SM with a 23:0 acyl chain

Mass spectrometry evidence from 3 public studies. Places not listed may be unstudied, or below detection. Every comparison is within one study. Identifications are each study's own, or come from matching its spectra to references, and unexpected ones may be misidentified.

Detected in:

- blood plasma (Homo sapiens); 1 study
- epididymal adipose tissue (Mus musculus); 1 study
- cerebral cortex (Mus musculus); 1 study
- liver (Mus musculus); 1 study
- skeletal muscle (Mus musculus); 1 study